## Mus musculus Mblac1 – Metallo-beta-lactamase domain-containing protein 1

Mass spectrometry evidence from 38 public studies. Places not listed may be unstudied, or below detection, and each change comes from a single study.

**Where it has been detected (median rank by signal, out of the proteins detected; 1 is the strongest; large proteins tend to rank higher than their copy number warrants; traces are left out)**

  nucleus accumbens [rank 2600 of 5400 (1 study)]
  cortex [rank 3200 of 6700 (1 study)]
  pancreatic islets [rank 4200 of 8500 (2 studies, 3500 to 4900)]
  glomerulus [rank 3800 of 6300 (1 study)]
  midbrain [rank 3500 of 5100 (1 study)]
  neuroblastoma tumor [rank 4400 of 8200 (2 studies, 4200 to 4700)]
  neural progenitor cells [rank 3900 of 6300 (1 study)]
  hippocampus [rank 4100 of 6800 (3 studies, 3500 to 4800)]
  striatum [rank 3600 of 5100 (1 study)]
  BV-2 cells [rank 4200 of 7100 (2 studies, 3500 to 5000)]
  mast cells [rank 4100 of 6600 (1 study)]
  adipose tissue [rank 4100 of 6500 (1 study)]
  liver [rank 4700 of 7500 (6 studies, 900 to 6700)]
  N9 microglia [rank 4400 of 6300 (1 study)]
  microglia [rank 4700 of 7000 (1 study)]
  embryo head [rank 4900 of 7400 (1 study)]
  kidney [rank 5100 of 7900 (3 studies, 4700 to 6900)]
  cortical neurons [rank 5400 of 8600 (1 study)]
  thalamus [rank 5500 of 8800 (1 study)]
  brain [rank 5700 of 8300 (5 studies, 4300 to 6300)]
  glomeruli [rank 6600 of 9700 (1 study)]

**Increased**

  primary hepatocytes isolated from mouse liver, cultured | Lrrc58 siRNA A vs scramble siRNA | 1.9-fold (n=5)
  sorted male germ cells from mouse testis | early diplotene vs late pachytene spermatocytes | 1.8-fold (n=3)

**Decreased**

  EpCAM+ colonic epithelial cells sorted from distal colon of C57BL/6 mice | wild-type C. rodentium-attached cells (6 dpi) vs uninfected | 1.8-fold (n=3)
  EpCAM+ colonic epithelial cells sorted from distal colon of C57BL/6 mice | CRM12 C. rodentium-attached cells (6 dpi) vs uninfected | 2-fold (n=3)
  cultured primary mouse mast cells | IgE, IL-4 and IL-33 vs untreated | 1.6-fold (n=4)
  mouse MH22a hepatoma cells | tirapazamine-resistant subline (kept in 5 µM tirapazamine) vs parental line | 1.3-fold (n=3)
  primary hepatocytes isolated from liver of adult male C57BL/6NTac mice and 2D-cultured vs liver of adult male C57BL/6NTac mice | 24 h 2D culture of primary hepatocytes vs whole liver | 2.9-fold (n=8)
  sorted blood reticulocytes of mice | Ube2h conditional knockout (Vav1-Cre) vs wild type | 1.4-fold (n=3)
  visceral white adipose tissue of adult male C57BL/6 mice | high-fat diet in low responders vs control diet | 2.2-fold (n=6)